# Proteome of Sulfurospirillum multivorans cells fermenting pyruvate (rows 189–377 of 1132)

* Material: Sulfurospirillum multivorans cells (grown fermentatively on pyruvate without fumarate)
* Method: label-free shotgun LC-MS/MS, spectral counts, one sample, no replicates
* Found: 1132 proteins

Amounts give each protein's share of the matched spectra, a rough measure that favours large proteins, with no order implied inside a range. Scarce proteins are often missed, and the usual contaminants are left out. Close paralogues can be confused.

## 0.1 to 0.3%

| Gene | Accession | Name |
| --- | --- | --- |
| aldA | A0AA86ALK8 | Lactaldehyde dehydrogenase |
| dapD | A0AA86E3B5 | 2,3,4,5-tetrahydropyridine-2,6-dicarboxylate N-succinyltransferase |
| ftsK | A0AA86DY68 | Cell division protein FtsK |
| glmM | A0AA86DYH1 | Phosphoglucosamine mutase |
| glyS | A0AA86AMJ0 | Glycine--tRNA ligase beta subunit |
| hemA | A0AA86ALY6 | Glutamyl-tRNA reductase |
| hemL | A0AA86ALB2 | Glutamate-1-semialdehyde 2,1-aminomutase |
| hom | A0AA86AKZ4 | Homoserine dehydrogenase |
| hslU | A0AA86ANB9 | ATP-dependent hsl protease ATP-binding subunit HslU |
| ilvE | A0AA86DX30 | Branched-chain-amino-acid aminotransferase |
| ilvI | A0AA86ALN4 | Acetolactate synthase |
| namA | A0AA86DXK0 | NADPH dehydrogenase |
| obg | A0AA86AJM4 | GTPase Obg |
| parB | A0AA86DYS5 | Chromosome-partitioning protein ParB |
| ppk | A0AA86AN10 | Polyphosphate kinase |
| rplY | A0AA86AL29 | Large ribosomal subunit protein bL25 |
| SMUL_0188 | A0AA86DYA4 | Manganese/zinc/iron chelate uptake transporter (MZT) family, periplasmic-binding protein |
| SMUL_0302 | A0AA86AJU1 | Methyl-accepting chemotaxis protein |
| SMUL_0707 | A0AA86AJT3 | Membrane protein |
| SMUL_0829 | A0AA86AM20 | RND efflux system, periplasmic fusion protein CmeA |
| SMUL_1102 | A0AA86DXR6 | Signal transduction hydrolase |
| SMUL_1351 | A0AA86E2B2 | Methyl-accepting chemotaxis protein |
| SMUL_1360 | A0AA86AKY8 | RND efflux system, inner membrane transporter CmeB |
| SMUL_1471 | A0AA86ANK6 | Zinc protease |
| SMUL_2096 | A0AA86AMG8 | FeS oxidoreductase |
| SMUL_2097 | A0AA86AP79 | Redox-active protein |
| SMUL_2255 | A0AA86DYP5 | diguanylate cyclase |
| SMUL_2356 | A0AA86AQ45 | Tricarboxylate transport protein TctC |
| SMUL_2402 | A0AA86AQ77 | Iron-sulfur cluster carrier protein |
| SMUL_2405 | A0AA86AN11 | Sulfate adenylyltransferase |
| SMUL_2526 | A0AA86AN82 | 3-oxoacyl-[acyl-carrier-protein] synthase 2 |
| SMUL_2665 | A0AA86ANF0 | Aminotransferase |
| SMUL_2703 | A0AA86ANU7 | 50S ribosomal protein L3 |
| SMUL_2828 | A0AA86AQV5 | USP-like domain-containing protein |
| SMUL_3239 | A0AA86AP31 | Uncharacterized protein |
| sodB | A0AA86AJV3 | Superoxide dismutase |
| speA | A0AA86AM01 | Arginine decarboxylase |
| yidC | A0AA86AM83 | Membrane protein insertase YidC |

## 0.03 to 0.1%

| Symbol | Protein id | Protein name |
| --- | --- | --- |
| accA | A0AA86E0I0 | Acetyl-coenzyme A carboxylase carboxyl transferase subunit alpha |
| adk | A0AA86AKX4 | Adenylate kinase |
| argB | A0AA86ANW1 | Acetylglutamate kinase |
| argF | A0AA86AKA3 | Ornithine carbamoyltransferase |
| argH | A0AA86DZ44 | Argininosuccinate lyase |
| argS | A0AA86AJU2 | Arginine--tRNA ligase |
| aroH | A0AA86AMA8 | Phospho-2-dehydro-3-deoxyheptonate aldolase |
| aroQ | A0AA86AKQ7 | 3-dehydroquinate dehydratase |
| aspC | A0AA86ALJ5 | Aspartate aminotransferase |
| atpB | A0AA86ANE9 | ATP synthase subunit a |
| atpH | A0AA86ALX9 | ATP synthase subunit delta |
| cbpA | A0AA86AMX5 | Curved DNA-binding protein CbpA |
| ccoP | A0AA86DZ22 | Cytochrome c oxidase subunit III |
| cheW1 | A0AA86AJH4 | Chemotaxis protein CheW |
| cynT | A0AA86AN79 | Carbonic anhydrase |
| cysK | A0AA86E2W3 | Cysteine synthase |
| dapA | A0AA86DZF3 | 4-hydroxy-tetrahydrodipicolinate synthase |
| dapB | A0AA86AL77 | 4-hydroxy-tetrahydrodipicolinate reductase |
| dat | A0AA86DXV7 | branched-chain-amino-acid transaminase |
| dcuA | A0AA86ANN6 | C4-dicarboxylate transporter DcuA |
| der | A0AA86E0G0 | GTPase Der |
| dnaA | A0AA86DY47 | Chromosomal replication initiator protein DnaA |
| dxs | A0AA86AJA6 | 1-deoxy-D-xylulose-5-phosphate synthase |
| fabZ | A0AA86AL06 | 3-hydroxyacyl-[acyl-carrier-protein] dehydratase FabZ |
| fba | A0AA86ALR9 | Fructose-bisphosphate aldolase |
| fcl | A0AA86E0G9 | GDP-L-fucose synthase |
| fdhB3 | A0AA86ANS0 | Ferredoxin |
| fdhD | A0AA86AQS4 | Sulfur carrier protein FdhD |
| folD | A0AA86E200 | Bifunctional protein FolD |
| ftsA | A0AA86DYH9 | Cell division protein FtsA |
| ftsZ | A0AA86AMK4 | Cell division protein FtsZ |
| galE | A0AA86DYZ4 | UDP-glucose 4-epimerase |
| galU | A0AA86AKX8 | UTP--glucose-1-phosphate uridylyltransferase |
| gatA | A0AA86AK34 | Glutamyl-tRNA(Gln) amidotransferase subunit A |
| gdhA | A0AA86APJ3 | Glutamate dehydrogenase |
| glcB | A0AA86DYH8 | Malate synthase G |
| glmS | A0AA86AN94 | Glutamine--fructose-6-phosphate aminotransferase [isomerizing] |
| glmU | A0AA86DXZ7 | Bifunctional protein GlmU |
| gltD | A0AA86AK23 | Glutamate synthase |
| gmd | A0AA86APX6 | GDP-mannose 4,6-dehydratase |
| grpE | A0AA86DZU0 | Protein GrpE |
| hemN | A0AA86AJH3 | Coproporphyrinogen-III oxidase |
| hisD | A0AA86DYF8 | Histidinol dehydrogenase |
| hyfB | A0AA86E077 | Hydrogenase-4 component B, membrane subunit |
| hyfH | A0AA86E0E2 | Hydrogenase-4 component H |
| ispG | A0AA86AMP0 | 4-hydroxy-3-methylbut-2-en-1-yl diphosphate synthase (flavodoxin) |
| kdsD | A0AA86AIX9 | Arabinose 5-phosphate isomerase |
| lepA | A0AA86AJ50 | Elongation factor 4 |
| luxS | A0AA86AN91 | S-ribosylhomocysteine lyase |
| mqo | A0AA86ALZ3 | malate dehydrogenase (quinone) |
| murA | A0AA86ANM3 | UDP-N-acetylglucosamine 1-carboxyvinyltransferase |
| nrdA | A0AA86AKR6 | Ribonucleoside-diphosphate reductase |
| nuoC | A0AA86AJM8 | NADH-quinone oxidoreductase subunit C |
| nuoD | A0AA86AIU8 | NADH-quinone oxidoreductase subunit D |
| oorB | A0AA86DZE6 | 2-oxoglutarate oxidoreductase, beta subunit |
| paaK | A0AA86E063 | Phenylacetate-coenzyme A ligase |
| pepA | A0AA86AL99 | Probable cytosol aminopeptidase |
| pheS | A0AA86ALN1 | Phenylalanine--tRNA ligase alpha subunit |
| pilT | A0AA86E1R3 | Twitching motility protein PilT |
| proV | A0AA86AJD5 | L-proline glycine betaine ABC transport system ATP-binding protein ProV |
| purB1 | A0AA86DWY9 | Adenylosuccinate lyase |
| purD | A0AA86DZ39 | Phosphoribosylamine--glycine ligase |
| purF | A0AA86E199 | Amidophosphoribosyltransferase |
| purM | A0AA86AKT1 | Phosphoribosylformylglycinamidine cyclo-ligase |
| pyrB | A0AA86AMS3 | Aspartate carbamoyltransferase |
| pyrD | A0AA86E2H2 | Dihydroorotate dehydrogenase (quinone) |
| rfbA2 | A0AA86AQ93 | Glucose-1-phosphate thymidylyltransferase |
| rfbD | A0AA86AMY1 | dTDP-4-dehydrorhamnose reductase |
| rffA | A0AA86DYR3 | Lipopolysaccharide biosynthesis protein RffA |
| ribB2 | A0AA86AL10 | 3,4-dihydroxy-2-butanone 4-phosphate synthase |
| rmuC | A0AA86DYJ4 | DNA recombination protein RmuC |
| rny | A0AA86DZE5 | Ribonuclease Y |
| rplF | A0AA86E0H0 | Large ribosomal subunit protein uL6 |
| rplI | A0AA86ALP1 | Large ribosomal subunit protein bL9 |
| rplJ | A0AA86AJS8 | Large ribosomal subunit protein uL10 |
| rplK | A0AA86E1H4 | Large ribosomal subunit protein uL11 |
| rplO | A0AA86AQG8 | Large ribosomal subunit protein uL15 |
| rplS | A0AA86AN51 | Large ribosomal subunit protein bL19 |
| rpmA | A0AA86AKJ3 | Large ribosomal subunit protein bL27 |
| rpsC | A0AA86APC0 | Small ribosomal subunit protein uS3 |
| rpsG | A0AA86AK67 | Small ribosomal subunit protein uS7 |
| rpsH | A0AA86AQM2 | Small ribosomal subunit protein uS8 |
| rpsI | A0AA86AQJ7 | Small ribosomal subunit protein uS9 |
| rpsM | A0AA86AQA8 | Small ribosomal subunit protein uS13 |
| secD | A0AA86E373 | Protein translocase subunit SecD |
| SMUL_0095 | A0AA86DWY5 | Iron chelate uptake transporter (FeCT) family, periplasmic substrate binding protein |
| SMUL_0139 | A0AA86AIP3 | FixG-like membrane-integral 4Fe4S cluster protein |
| SMUL_0145 | A0AA86E162 | Nucleotide-binding protein SMUL_0145 |
| SMUL_0172 | A0AA86AJ22 | Nitrogen regulatory protein P-II |
| SMUL_0321 | A0AA86DX51 | Periplasmic peptidase |
| SMUL_0400 | A0AA86E1F3 | Signal-transduction regulatory protein |
| SMUL_0460 | A0AA86ALL1 | Short-chain dehydrogenase/reductase subgroup 5 family protein |
| SMUL_0492 | A0AA86DX92 | Lipoprotein |
| SMUL_0594 | A0AA86AKF2 | Type II secretion system protein |
| SMUL_0622 | A0AA86AL92 | TRAP-type C4-dicarboxylate transport system, periplasmic component |
| SMUL_0729 | A0AA86AM10 | UvrABC system protein A |
| SMUL_0732 | A0AA86AK42 | Metal-dependent hydrolase domain-containing protein |
| SMUL_0751 | A0AA86AJT2 | Membrane protein |
| SMUL_0757 | A0AA86AM56 | diguanylate cyclase |
| SMUL_0809 | A0AA86ALP7 | YajL-like protein |
| SMUL_0841 | A0AA86AKW7 | Periplasmic protein |
| SMUL_0854 | A0AA86AKA9 | Dioxygenase |
| SMUL_0965 | A0AA86AMC2 | ATPase AAA-type core domain-containing protein |
| SMUL_0968 | A0AA86DZ10 | Oxidoreductase |
| SMUL_0981 | A0AA86DXN7 | TRAP transporter solute receptor |
| SMUL_1035 | A0AA86AKL3 | Lactate utilization protein C |
| SMUL_1142 | A0AA86DXU5 | CRISPR-associated protein Cas7 |
| SMUL_1336 | A0AA86E2A7 | DUF5644 domain-containing protein |
| SMUL_1401 | A0AA86AMT9 | Dihydroorotase |
| SMUL_1411 | A0AA86E2E4 | Modulator of drug activity B |
| SMUL_1469 | A0AA86ALM1 | Enoyl-[acyl-carrier-protein] reductase |
| SMUL_1476 | A0AA86ALC4 | Flagellar Assembly Protein A N-terminal region domain-containing protein |
| SMUL_1489 | A0AA86ALP8 | Type II secretion system protein E |
| SMUL_1492 | A0AA86AN03 | Type II secretion system protein D |
| SMUL_1495 | A0AA86AL15 | Uncharacterized protein |
| SMUL_1512 | A0AA86AND0 | PHP/AAA ATPase domain-containing protein |
| SMUL_1539 | A0AA86AM61 | Two-component response regulator |
| SMUL_1710 | A0AA86ALE3 | Outer membrane protein, TolC-like |
| SMUL_1712 | A0AA86ANR0 | Lipooligosaccharide nodulation factor exporter, NolG-like |
| SMUL_1877 | A0AA86AP04 | Uncharacterized protein |
| SMUL_1899 | A0AA86AMF8 | Rubrerythrin |
| SMUL_1901 | A0AA86AM25 | UbiD family protein |
| SMUL_1907 | A0AA86AP19 | Short chain isoprenyl diphosphate synthase |
| SMUL_1975 | A0AA86E035 | RNA-binding domain-containing protein |
| SMUL_1978 | A0AA86DYI0 | AMP-binding protein |
| SMUL_2132 | A0AA86AM73 | Methyl-accepting chemotaxis protein |
| SMUL_2228 | A0AA86APW5 | Plasminogen-binding protein PgbA N-terminal domain-containing protein |
| SMUL_2229 | A0AA86E363 | (S)-2-hydroxy-acid oxidase |
| SMUL_2232 | A0AA86E099 | Replicative DNA helicase |
| SMUL_2299 | A0AA86APS6 | Peptidase, U32 family |
| SMUL_2441 | A0AA86AMX2 | AsmA domain-containing protein |
| SMUL_2481 | A0AA86AN62 | NTP transferase domain-containing protein |
| SMUL_2528 | A0AA86DYY8 | 3-oxoacyl-[acyl-carrier-protein] reductase |
| SMUL_2555 | A0AA86E3G5 | Glycosyltransferase |
| SMUL_2556 | A0AA86AQH0 | HpcH_HpaI superfamily domain-containing protein |
| SMUL_2594 | A0AA86AN02 | Methyl-accepting chemotaxis protein |
| SMUL_2736 | A0AA86AQQ3 | Signal transduction histidine-protein kinase |
| SMUL_2857 | A0AA86AP47 | SirA-like domain-containing protein |
| SMUL_2982 | A0AA86AR64 | Saccharopine dehydrogenase, putative |
| SMUL_2994 | A0AA86E0P9 | Nitrogen fixation protein NifU |
| SMUL_3225 | A0AA86APB6 | Alkyl hydroperoxide reductase C |
| SMUL_3236 | A0AA86AR54 | RNP-1 like RNA-binding protein |
| SMUL_3275 | A0AA86APE7 | Polysulfide reductase, chain A |
| sucC | A0AA86AL55 | Succinate--CoA ligase |
| thrC | A0AA86DYG7 | Threonine synthase |
| trpD | A0AA86ANM7 | Anthranilate phosphoribosyltransferase |
| trpS | A0AA86APV8 | Tryptophan--tRNA ligase |
| trx | A0AA86AJ72 | Thioredoxin |
| trxB | A0AA86DYC2 | Thioredoxin reductase |
| ugd | A0AA86ANW5 | UDP-glucose 6-dehydrogenase |
| valS | A0AA86AMH1 | Valine--tRNA ligase |